== Neurospora crassa NCU08977 Long-chain-alcohol oxidase [Q7S2Z2] ==

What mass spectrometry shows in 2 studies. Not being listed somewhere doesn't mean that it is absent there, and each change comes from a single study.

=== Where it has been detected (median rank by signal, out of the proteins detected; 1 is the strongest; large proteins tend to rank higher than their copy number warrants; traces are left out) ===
mycelium  rank 290 of 3600 (1 study)
conidia  rank 550 of 3600 (1 study)
cultured cells  rank 1600 of 3600 (1 study)